== HIstone Nuclear Factor p (P) homolog (hinf-1) in Caenorhabditis elegans ==

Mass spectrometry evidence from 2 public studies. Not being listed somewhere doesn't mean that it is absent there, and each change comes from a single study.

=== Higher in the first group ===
  whole Caenorhabditis elegans worms; ufd-3 mutant vs wild type: quantified only in ufd-3 mutant (n=3)
  whole adult Caenorhabditis elegans worms fed E. coli HT115; ncl-1 RNAi vs control RNAi at adult day 2: 2.5-fold (n=5)
  whole adult Caenorhabditis elegans worms fed E. coli HT115; adult day 12 vs adult day 2, both control RNAi: 2.5-fold (n=5)

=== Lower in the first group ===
  whole adult Caenorhabditis elegans worms fed E. coli HT115; tif-1A RNAi vs control RNAi at adult day 12: 2.1-fold (n=5)